## Tc00.1047053504017.20 (MORN repeat-containing protein) in Trypanosoma cruzi

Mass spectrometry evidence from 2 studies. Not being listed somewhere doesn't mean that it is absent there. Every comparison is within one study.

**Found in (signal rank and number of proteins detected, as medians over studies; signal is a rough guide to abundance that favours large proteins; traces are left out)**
- epimastigotes | rank 940 of 7500 (1 study)
- amastigotes | rank 1200 of 4700 (1 study)
- trypomastigotes | rank 1400 of 3400 (1 study)
- cultured cells (Trypanosoma cruzi with Rattus norvegicus) | rank 1600 of 3100 (1 study)
- cultured cells | rank 1800 of 3200 (1 study)